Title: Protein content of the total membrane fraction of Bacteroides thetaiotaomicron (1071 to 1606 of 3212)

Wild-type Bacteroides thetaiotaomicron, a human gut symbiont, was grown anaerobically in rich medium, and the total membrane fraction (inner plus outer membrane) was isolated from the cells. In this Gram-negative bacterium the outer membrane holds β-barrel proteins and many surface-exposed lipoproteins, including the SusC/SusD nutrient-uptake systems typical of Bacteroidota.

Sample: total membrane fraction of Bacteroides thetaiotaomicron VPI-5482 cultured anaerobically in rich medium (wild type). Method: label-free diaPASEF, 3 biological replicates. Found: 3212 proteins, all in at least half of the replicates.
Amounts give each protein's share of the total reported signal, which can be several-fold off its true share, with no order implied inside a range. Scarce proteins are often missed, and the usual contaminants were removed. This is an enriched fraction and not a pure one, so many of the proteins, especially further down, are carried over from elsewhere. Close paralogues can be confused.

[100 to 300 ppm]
Gene	Protein
ahcY	Adenosylhomocysteinase
aroQ	3-dehydroquinate dehydratase
BT_0158	Na(+)/H(+) antiporter
BT_0221	Putative ATPase
BT_0246	Putative integral membrane protein, with calcineurin-like phosphoesterase domain
BT_0247	Uncharacterized protein
BT_0254	UPF0313 protein BT_0254
BT_0311	Dihydrolipoamide acetyltransferase component of pyruvate dehydrogenase complex
BT_0327	Glutamine ABC transporter, periplasmic glutamine-binding protein (GlnH)
BT_0333	4Fe-4S ferredoxin, iron-sulfur binding protein
BT_0488	2-dehydro-3-deoxygluconokinase
BT_0511	Lipoprotein, rSAM/lipoprotein system
BT_0577	LysM-repeat protein
BT_0578	Excinuclease ABC subunit A
BT_0623	UDP-glucose 4-epimerase
BT_0629	Mn2+ and Fe2+ transport protein
BT_0642	Pseudouridine synthase
BT_0676	N-acetylglucosamine-6-phosphate deacetylase
BT_0691	DUF3575 domain-containing protein
BT_0700	GTP pyrophosphokinase
BT_0789	Malonyl CoA-acyl carrier protein transacylase
BT_0804	Putative carbon-nitrogen hydrolase
BT_0822	Putative metallo-beta-lactamase superfamily hydrolase
BT_0832	O-phosphoserine phosphohydrolase
BT_0871	Diacylglycerol kinase-like, catalytic region
BT_0879	ABC transporter, permease protein
BT_0954	Putative outer membrane protein
BT_0960	Putative TonB-dependent outer membrane receptor
BT_1029	SusC homolog
BT_1058	Two-component system sensor histidine kinase
BT_1118	SusD homolog
BT_1182	Polysaccharide deacetylase
BT_1196	Pyruvate carboxylase subunit B
BT_1229	Uncharacterized transporter BT_1229
BT_1287	DUF4840 domain-containing protein
BT_1303	Uncharacterized protein
BT_1331	DUF4494 domain-containing protein
BT_1342	Putative UDP-glucuronic acid epimerase
BT_1350	CDP-glucose 4,6-dehydratase
BT_1360	tRNA/rRNA methyltransferase
BT_1438	Putative membrane efflux protein
BT_1453	L-lactate permease
BT_1522	Phosphoinositol dihydroceramide synthase
BT_1683	SusC homolog
BT_1685	Lactoylglutathione lyase and related protein
BT_1728	RNA polymerase ECF-type sigma factor
BT_1739	Excinuclease ABC subunit A
BT_1752	DUF2029 domain-containing protein
BT_1792	Putative cell surface protein
BT_1838	Putative alanyl dipeptidyl peptidase
BT_1915	Biotin carboxylase
BT_1937	DUF6850 domain-containing protein
BT_1977	DUF3843 family protein
BT_2003	Putative membrane peptidase
BT_2038	Cation efflux system protein
BT_2065	Putative TonB-linked outer membrane receptor
BT_2117	Outer membrane protein, putative
BT_2171	Putative anti-sigma factor
BT_2172	SusC homolog
BT_2213	DUF4350 domain-containing protein
BT_2216	Stage II sporulation protein M
BT_2252	Multidrug efflux membrane fusion protein
BT_2267	Integrase protein
BT_2501	Penicillin-binding protein
BT_2540	Two-component system sensor histidine kinase
BT_2542	Putative haloacid dehalogenase-like hydrolase
BT_2546	Transcriptional regulator
BT_2549	Putative carboxypeptidase
BT_2579	DUF2971 domain-containing protein
BT_2623	Putative alpha-1,6-mannanase
BT_2769	Non-specific serine/threonine protein kinase
BT_2798	Carboxy-terminal processing protease
BT_2826	Two-component system sensor histidine kinase/response regulator, hybrid (One component system)
BT_2830	DNA-binding protein HU-beta
BT_2860	Two-component system sensor histidine kinase/response regulator, hybrid (One component system)
BT_2905	SusC homolog
BT_2989	Exported lipoprotein
BT_3038	Putative anti-sigma factor
BT_3215	Uncharacterized protein
BT_3244	BACON domain-containing protein
BT_3284	Putative spore maturation protein A/B
BT_3323	DUF4348 domain-containing protein
BT_3332	SusC homolog
BT_3367	Glycoside transferase family 4
BT_3371	Glycoside transferase family 2
BT_3389	DUF2029 domain-containing protein
BT_3410	UPF0145 protein BT_3410
BT_3460	dGTP triphosphohydrolase
BT_3464	Putative peptidase
BT_3519	SusC homolog
BT_3523	Concanavalin A-like lectin/glucanase
BT_3526	Glutaminase
BT_3529	Aldose 1-epimerase
BT_3578	DUF3316 domain-containing protein
BT_3633	SusC homolog
BT_3653	Uncharacterized protein
BT_3664	Putative alpha-glucosidase
BT_3689	DUF2156 domain-containing protein
BT_3741	Uncharacterized protein
BT_3792	Putative alpha-1,6-mannanase
BT_3816	Penicillin-binding protein 2 (PBP-2)
BT_3861	Concanavalin A-like lectin/glucanase
BT_3994	Putative alpha-1,2-mannosidase
BT_4039	SusC homolog
BT_4113	SusD homolog
BT_4178	Two-component system sensor histidine kinase/response regulator, hybrid (One-component system)
BT_4257	Histidinol-phosphatase
BT_4262	Peptidyl-dipeptidase
BT_4325	Putative efflux ABC transporter, permease protein
BT_4338	CRP family transcriptional regulator with cAMP-binding domain
BT_4380	PqqD family protein
BT_4386	Hypoxanthine phosphoribosyltransferase
BT_4487	Putative membrane-bound lytic murein transglycosylase
BT_4516	DUF262 domain-containing protein
BT_4599	Putative transcriptional regulator
BT_4671	SusC homolog
BT_4757	CHAT domain-containing protein
BT_p548229	Fimbrillin family protein
frr	Ribosome-recycling factor
glsB	Glycine N(alpha)-acyltransferase
gmk	Guanylate kinase
gpmI	2,3-bisphosphoglycerate-independent phosphoglycerate mutase
hflX	GTPase HflX
infA	Translation initiation factor IF-1
lpxK	Tetraacyldisaccharide 4'-kinase
metG	Methionine--tRNA ligase
mntP	Putative manganese efflux pump MntP
nhaA	Na(+)/H(+) antiporter NhaA
nth	Endonuclease III
proS	Proline--tRNA ligase
recG	ATP-dependent DNA helicase RecG
susR	Regulatory protein SusR

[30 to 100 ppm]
Gene name	Name
apt	Adenine phosphoribosyltransferase
argS	Arginine--tRNA ligase
asd	Aspartate-semialdehyde dehydrogenase
atpB	ATP synthase subunit a
bioD	ATP-dependent dethiobiotin synthetase BioD
BT_0060	Putative polysaccharide export protein
BT_0073	Putative ABC transporter, ATP-binding protein
BT_0083	RiboL-PSP-HEPN domain-containing protein
BT_0138	Transcriptional regulator
BT_0143	Putative transmembrane protein
BT_0147	Copper resistance protein NlpE
BT_0153	DUF4595 domain-containing protein
BT_0172	Type IV secretion protein Rhs
BT_0242	Putative polysaccharide deacetylase
BT_0256	Uncharacterized protein
BT_0267	Two-component system sensor histidine kinase/response regulator, hybrid (One component system)
BT_0297	Putative outer membrane lipoprotein silC
BT_0298	Cation efflux system protein (Outer membrane protein)
BT_0308	Glycoside hydrolase family 25
BT_0312	2-oxoisovalerate dehydrogenase beta subunit
BT_0317	SusC homolog
BT_0330	Ketoisovalerate oxidoreductase subunit vorA
BT_0331	Ketoisovalerate oxidoreductase subunit vorB
BT_0344	Lipoprotein
BT_0366	Two-component system sensor histidine kinase/response regulator, hybrid (One component system)
BT_0371	Glucose/galactose transporter
BT_0372	Aldose 1-epimerase
BT_0417	PCMD domain-containing protein
BT_0432	Putative endonuclease BB0411
BT_0434	Pyridine nucleotide-disulphide oxidoreductase-like protein
BT_0439	SusC homolog
BT_0492	Integral membrane protein
BT_0494	Protoporphyrin IX magnesium chelatase
BT_0495	Cobalamin biosynthesis protein
BT_0496	TonB-dependent receptor
BT_0497	Putative lipoprotein
BT_0509	ABC transporter ATP-binding/transmembrane protein
BT_0523	Putative glycosyltransferase
BT_0525	Outer membrane protein
BT_0526	Asparaginase
BT_0565	Putative heat shock protein
BT_0599	UDP-glucose 6-dehydrogenase
BT_0600	Nucleotide sugar epimerase
BT_0601	UDP-N-acetylglucosamine 2-epimerase
BT_0604	Putative coenzyme F420-reducing hydrogenase
BT_0611	Glycosyltransferase
BT_0616	Positive regulator of sigma(E)
BT_0625	Replicative DNA helicase
BT_0627	Probable transcriptional regulatory protein BT_0627
BT_0630	Exodeoxyribonuclease III
BT_0643	Uncharacterized RNA methyltransferase BT_0643
BT_0681	Histidine kinase
BT_0686	Putative uracil permease (Uracil transporter)
BT_0727	Clostripain-related protein
BT_0731	Occludin
BT_0736	Uncharacterized transporter BT_0736
BT_0749	Putative two-component system sensor histidine kinase
BT_0766	Tetratricopeptide repeat protein
BT_0769	TIGR02453 family protein
BT_0775	Ferredoxin-type protein
BT_0777	Putative transmembrane protein
BT_0791	NUDIX hydrolase
BT_0808	Lipoprotein signal peptidase
BT_0827	Sporulation related
BT_0878	ABC transporter, ATP-binding protein
BT_0885	Putative cation efflux pump
BT_0921	Translocation and assembly module TamB C-terminal domain-containing protein
BT_0922	Putative lipoprotein
BT_0927	Two-component system sensor histidine kinase
BT_0943	Penicillin-binding protein 2B (PBP-2B)
BT_0962	Aldo/keto reductase
BT_0963	Putative ferredoxin-type protein
BT_0981	Two-component system sensor histidine kinase/response regulator, hybrid (One component system)
BT_0987	Putative cytochrome C-type biogenesis protein
BT_0998	Two-component system sensor histidine kinase
BT_1007	Putative lipoprotein
BT_1033	1,4-beta-mannosyl-N-acetylglucosamine phosphorylase
BT_1054	DNA helicase
BT_1056	TonB-like protein
BT_1059	UDP-glucuronate decarboxylase
BT_1080	Putative transmembrane protein
BT_1100	Alpha-glucan phosphorylase
BT_1101	Putative sodium/proton antiporter
BT_1119	SusC homolog
BT_1141	Cation efflux family protein
BT_1149	Type II restriction enzyme HpaII
BT_1152	D-3-phosphoglycerate dehydrogenase
BT_1154	ATP-independent RNA helicase
BT_1164	Putative transmembrane protein
BT_1181	Glycoside transferase family 2
BT_1199	Putative protease
BT_1200	DUF4251 domain-containing protein
BT_1217	Two-component system response regulator
BT_1219	Putative peroxidase family protein
BT_1226	Putative long-chain-fatty-acid--CoA ligase
BT_1237	Two-component system sensor histidine kinase
BT_1238	Putative RNA binding protein with S1 RNA-binding domain
BT_1242	ABC transporter ATP-binding protein
BT_1250	TolC family protein
BT_1264	Two-component system sensor histidine kinase
BT_1289	Putrescine transport system permease protein potI
BT_1302	Lipoprotein
BT_1305	Uncharacterized protein
BT_1306	Putative ABC transporter ATP-binding protein
BT_1314	Dipeptidyl-peptidase VI
BT_1335	Folylpolyglutamate synthase
BT_1348	CDP-abequose synthase
BT_1354	Putative flippase
BT_1358	Putative transcriptional regulator
BT_1361	DNA repair protein RecN
BT_1364	Beta sliding clamp
BT_1369	DUF4348 domain-containing protein
BT_1375	Aspartokinase
BT_1407	Activator of (R)-2-hydroxyglutaryl-CoA dehydratase
BT_1420	Putative TonB receptor
BT_1425	DUF541 domain-containing protein
BT_1447	Two-component system sensor histidine kinase
BT_1474	Ribosomal protein S6 modification protein-related protein
BT_1527	Putative outer membrane protein
BT_1528	Histidine kinase
BT_1547	Putative membrane-associated protein
BT_1549	Dipeptidase
BT_1594	Putative ferredoxin
BT_1604	ResB domain-containing protein
BT_1606	Cytochrome C peroxidase
BT_1615	Aminoacyl-histidine dipeptidase
BT_1633	Mannose-1-phosphate guanyltransferase
BT_1644	Putative CPS biosynthesis glycosyltransferase
BT_1649	Glycoside transferase family 25
BT_1654	Polysialic acid transport protein kpsD
BT_1666	Hydrolase, haloacid dehalogenase-like hydrolase
BT_1674	Porin
BT_1698	Putative oxaloacetate decarboxylase gamma chain
BT_1746	AAA_14 domain-containing protein
BT_1783	Cation/H+ antiporter
BT_1809	Conserved protein, with weak BamHI domain
BT_1814	Bacterial surface antigen (D15)
BT_1818	DUF6249 domain-containing protein
BT_1819	Winged helix-turn-helix domain-containing protein
BT_1825	GDYXXLXY domain-containing protein
BT_1831	YkuD domain-containing protein
BT_1833	Two-component system sensor histidine kinase
BT_1836	Thiamine biosynthesis protein ThiH
BT_1850	Putative transmembrane acyltransferase protein
BT_1876	Putative anti-sigma factor
BT_1894	TPR-repeat-containing protein
BT_1919	UPF0324 membrane protein BT_1919
BT_1922	Putative N-acetylmuramoyl-L-alanine amidase
BT_1935	HEAT repeat domain-containing protein
BT_1936	FOG: HEAT repeat
BT_1949	DUF2284 domain-containing protein
BT_1965	Multidrug efflux pump channel protein
BT_1966	Multidrug resistance protein, AcrB/AcrD family
BT_1971	Catalase
BT_1973	Glutamate dehydrogenase
BT_2008	YicC-like family protein
BT_2034	Two-component system response regulator
BT_2036	Zeta_toxin domain-containing protein
BT_2039	Cation efflux system protein, AcrB/AcrD/AcrF family protein
BT_2063	PepSY domain-containing protein
BT_2089	DNA topoisomerase
BT_2097	Six-hairpin glycosidase
BT_2103	Transcriptional regulator
BT_2107	SusC homolog
BT_2128	Fucose kinase
BT_2154	Putative long-chain-fatty-acid--CoA ligase
BT_2173	SusD homolog
BT_2174	ABC transporter ATP-binding protein
BT_2200	GxGYxY sequence motif-containing protein
BT_2201	SusD homolog
BT_2202	Putative outer membrane protein, probably involved in nutrient binding
BT_2211	Putative transmembrane protein
BT_2212	Magnesium chelatase, subunit I, putative ATPase
BT_2214	DUF4129 domain-containing protein
BT_2224	RDD family-like membrane protein
BT_2238	Putative biotin--(Acetyl-CoA carboxylase) synthetase
BT_2276	Putative permease
BT_2361	HTH cro/C1-type domain-containing protein
BT_2372	Transcriptional regulator
BT_2390	Putative TonB-dependent transmembrane receptor
BT_2391	Two-component system sensor histidine kinase/response regulator, hybrid (One component system)
BT_2412	Putative collagenase
BT_2430	Hexokinase type III
BT_2439	Beta-N-acetylglucosaminidase
BT_2452	BACON domain-containing protein
BT_2494	ABC transporter, ATP-binding protein
BT_2495	ABC transporter, putative permease
BT_2496	Putative ABC transporter, ATP-binding protein
BT_2503	DUF4476 domain-containing protein
BT_2510	Malate dehydrogenase
BT_2531	SusC homolog
BT_2544	Putative metal-dependent membrane protease
BT_2627	Putative cell surface protein, have conserved domain
BT_2658	Fimbrillin_C domain-containing protein
BT_2676	OMP_b-brl domain-containing protein
BT_2676a	Uncharacterized protein
BT_2732	DUF3467 domain-containing protein
BT_2755	Aspartate ammonia-lyase
BT_2777	Dynamin N-terminal domain-containing protein
BT_2805	SusC homolog
BT_2812	Alkyl hydroperoxide reductase C
BT_2819	SusD homolog
BT_2832	Rhomboid family protein
BT_2897	Two-component system sensor histidine kinase/response regulator, hybrid (One-component system)
BT_2924	Acetyl-CoA synthetase
BT_2926	DUF4842 domain-containing protein
BT_2932	Transcriptional regulator
BT_2935	Uncharacterized protein
BT_2936	Glycoside transferase family 4
BT_2938	Glycoside transferase family 4
BT_2958	GH115_C domain-containing protein
BT_2999	DNA helicase
BT_3018	Putative mechano-sensitive ion channel
BT_3035	Carboxy-terminal processing protease
BT_3075	NAD-dependent epimerase/dehydratase family protein
BT_3082	2,6-beta-D-fructofuranosidase
BT_3091	Putative regulatory protein
BT_3113	Putative transmembrane efflux protein
BT_3163	Alpha-glucosidase, putative
BT_3169	Alpha-xylosidase
BT_3172	Two-component system sensor histidine kinase/response regulator, hybrid (One-component system)
BT_3210	Cell division protein FtsX
BT_3227	Putative ribonuclease P protein component
BT_3232	Gluconate 5-dehydrogenase
BT_3248	Putative metal ABC transporter, ATP-binding protein
BT_3254	Dipeptidyl peptidase IV
BT_3255	Putative N6-adenine-specific DNA methylase
BT_3257	Putative two-component system sensor histidine kinase
BT_3261	Octaprenyl-diphosphate synthase
BT_3272	SusD homolog
BT_3279	SusC homolog
BT_3297	SusC homolog
BT_3298	IPT/TIG domain-containing protein
BT_3308	Putative zinc protease ymxG
BT_3309	Transcriptional regulator
BT_3329	DUF4988 domain-containing protein
BT_3331	SusD homolog
BT_3363	Lipopolysaccharide core biosynthesis protein LpsA
BT_3368	Glycoside transferase family 4
BT_3372	Glycoside transferase family 2
BT_3406	ABC transporter permease
BT_3408	Fe-S cluster assembly protein SufD
BT_3414	Mg2+/Co2+ transporter
BT_3438	Lipocalin-like domain-containing protein
BT_3467	Putatuve glycosylhydrolase
BT_3485	DUF4973 domain-containing protein
BT_3504	IPT/TIG domain-containing protein
BT_3517	RNA polymerase ECF-type sigma factor
BT_3518	Putative anti-sigma factor
BT_3521	Alpha-1,6-mannanase
BT_3522	Concanavalin A-like lectin/glucanase
BT_3559	Endonuclease/exonuclease/phosphatase family
BT_3574	Outer membrane protein beta-barrel domain-containing protein
BT_3583	Putative dehydrogenase
BT_3585	Putative oxidoreductase
BT_3594	Fibronectin type-III domain-containing protein
BT_3602	DUF5018 domain-containing protein
BT_3622	Glycoside transferase family 2
BT_3623	Sodium/iodide co-transporter
BT_3645	Two-component system sensor histidine kinase
BT_3652	DUF1266 domain-containing protein
BT_3732	SRPBCC family protein
BT_3739	Na+/dicarboxylate or sulfate symporter
BT_3758	Acetylornithine aminotransferase
BT_3760	Citrulline--aspartate ligase
BT_3801	RteB, two-component system response regulator
BT_3809	ABC transporter ATP-binding protein
BT_3815	Rod shape-determining protein MreD
BT_3818	Gliding motility lipoprotein GldH
BT_3821	Methylenetetrahydrofolate reductase
BT_3840	Putative RNA-binding protein rbpA
BT_3844	DNA helicase
BT_3846	Peptidyl-prolyl cis-trans isomerase
BT_3849	OstA-like_N domain-containing protein
BT_3853	Transmembrane protein
BT_3854	SusC homolog
BT_3856	DUF3823 domain-containing protein
BT_3859	GxGYxY sequence motif-containing protein
BT_3860	Concanavalin A-like lectin/glucanase
BT_3862	Endo-alpha-mannosidase
BT_3892	Branched-chain-amino-acid transaminase
BT_3903	Transporter, putative
BT_3909	Uncharacterized protein
BT_3922	Putative ThiJ family intracellular protease/amidase
BT_3927	Nucleotide modification associated domain-containing protein
BT_3950	Phosphoglucomutase/phosphomannomutase
BT_3952	SusC homolog
BT_3967	Putative two-component system sensor protein histidine kinase
BT_3968	Cation efflux system protein
BT_3970	Uncharacterized protein
BT_3978	Cardiolipin synthase
BT_3980	DUF3822 family protein
BT_3991	Putative alpha-1,2-mannosidase
BT_3993	RNA polymerase ECF-type sigma factor
BT_4004	Lipid-A-disaccharide synthase
BT_4010	ParB/Sulfiredoxin domain-containing protein
BT_4012	Putative ABC oligo/dipeptide transport, ATP-binding protein
BT_4040	Putative galactose oxidase
BT_4044	Putative dolichol-P-glucose synthetase
BT_4049	Putative ArgK protein with ATPase and kinase domains
BT_4069	DUF6377 domain-containing protein
BT_4081	SusC homolog
BT_4139	Metallophosphoesterase
BT_4171	Uncharacterized protein
BT_4202	Lipocalin-like domain-containing protein
BT_4221	Transmembrane protein
BT_4242	Putative transporter
BT_4246	SusD homolog
BT_4249	Anti-sigma factor
BT_4272	Peptidase M60 domain-containing protein
BT_4297	SusD homolog
BT_4298	SusC homolog
BT_4303	Glycogen debranching enzyme-related protein (4-alpha-glucanotransferase)
BT_4305	Putative alpha-amylase
BT_4319	Putative transmembrane protein
BT_4320	Putative zinc protease
BT_4321	3-deoxy-8-phosphooctulonate synthase
BT_4341	Uncharacterized protein
BT_4347	RNA polymerase ECF-type sigma factor
BT_4352	Transmembrane protein
BT_4368	Uncharacterized protein
BT_4375	Transcriptional regulator
BT_4381	Uncharacterized protein
BT_4385	Di-tripeptide ABC transporter
BT_4398	TPR domain-containing protein
BT_4402	RNA polymerase ECF-type sigma factor
BT_4453	6-carboxy-5,6,7,8-tetrahydropterin synthase
BT_4470	SusC homolog
BT_4471	SusD homolog
BT_4474	KamA family protein
BT_4476	Amino acid carrier protein
BT_4481	Outer membrane protein
BT_4493	Putative sugar nucleotide epimerase
BT_4496	Putative oxidoreductase
BT_4501	Ribosomal large subunit pseudouridine synthase A
BT_4508	Uncharacterized protein
BT_4535	Type I restriction enzyme R Protein
BT_4585	Putative Na+/H+ anitporter
BT_4590	DUF3276 family protein
BT_4591	Putative nitrogen utilization substance protein
BT_4606	DUF4988 domain-containing protein
BT_4612	Saccharopine dehydrogenase
BT_4655	Tat pathway signal sequence
BT_4658	Glucuronyl hydrolase
BT_4659	SusD homolog
BT_4661	DUF4958 domain-containing protein
BT_4666	Putative K+ uptake system protein
BT_4668	Arabinogalactan endo-beta-1,4-galactanase
BT_4669	DUF5114 domain-containing protein
BT_4678	L-serine dehydratase
BT_4708	SusD homolog
BT_4719	NigD-like protein
BT_4721	OMP_b-brl_2 domain-containing protein
BT_4745	YobI-like P-loop NTPase domain-containing protein
BT_4754	Cytosine-specific methyltransferase
BT_4755	Putative two-component system sensor histidine kinase, putative heat shock protein
BT_4756	Uncharacterized protein
BT_p548208	Mobilization protein C
carA	Carbamoyl-phosphate synthase small chain
coaX	Type III pantothenate kinase
corA	Magnesium transport protein CorA
cysC	Adenylyl-sulfate kinase
cysD	Sulfate adenylyltransferase subunit 2
cysN	Sulfate adenylyltransferase subunit 1
cysS	Cysteine--tRNA ligase
dnaG	DNA primase
fabH1	Beta-ketoacyl-[acyl-carrier-protein] synthase III 1
fhs	Formate--tetrahydrofolate ligase
fmt	Methionyl-tRNA formyltransferase
gmd	GDP-mannose 4,6-dehydratase
hepC	Heparin-sulfate lyase
hppA	Putative K(+)-stimulated pyrophosphate-energized sodium pump
ispG	4-hydroxy-3-methylbut-2-en-1-yl diphosphate synthase (flavodoxin)
kbl	2-amino-3-ketobutyrate coenzyme A ligase
kdsr	3-ketodihydrosphingosine reductase
leuA	2-isopropylmalate synthase
ligA	DNA ligase
lpxF	Lipid A 4'-phosphatase
lysA	Diaminopimelate decarboxylase
map	Methionine aminopeptidase
menB	1,4-dihydroxy-2-naphthoyl-CoA synthase
miaA2	tRNA dimethylallyltransferase 2
miaB	tRNA-2-methylthio-N(6)-dimethylallyladenosine synthase
mnmE	tRNA modification GTPase MnmE
mtgA	Biosynthetic peptidoglycan transglycosylase
nadE	Glutamine-dependent NAD(+) synthetase
nnrD	Bifunctional NAD(P)H-hydrate repair enzyme
nrfA	Cytochrome c-552
pgi	Glucose-6-phosphate isomerase
polA	DNA polymerase I
priA	Primosomal protein N'
proC	Pyrroline-5-carboxylate reductase
pth	Peptidyl-tRNA hydrolase
purC	Phosphoribosylaminoimidazole-succinocarboxamide synthase
pyrK	Dihydroorotate dehydrogenase B (NAD(+)), electron transfer subunit
queF	NADPH-dependent 7-cyano-7-deazaguanine reductase
rex	Redox-sensing transcriptional repressor Rex
ribBA	Riboflavin biosynthesis protein RibBA
rimO	Ribosomal protein uS12 methylthiotransferase RimO
rimP	Ribosome maturation factor RimP
rnc	Ribonuclease 3
susG	Alpha-amylase SusG
trpC	Indole-3-glycerol phosphate synthase
ychF	Ribosome-binding ATPase YchF